== Os02g0120900 protein (Os02g0120900), Oryza sativa ==

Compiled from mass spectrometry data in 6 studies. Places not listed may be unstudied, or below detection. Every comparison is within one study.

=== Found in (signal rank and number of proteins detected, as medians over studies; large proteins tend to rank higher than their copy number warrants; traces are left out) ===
- seed; #2000 of 6000 (1 study)
- leaf; #2300 of 7700 (4 studies, 1400 to 3700)
- seedling; #1700 of 4200 (1 study)
- shoot (Oryza sativa with Rhizoctonia solani); #2200 of 4300 (1 study)
- shoot; #2500 of 4300 (1 study)

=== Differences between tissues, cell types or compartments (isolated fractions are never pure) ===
- Oryza sativa; seed vs leaf: 1.5-fold higher (n=3)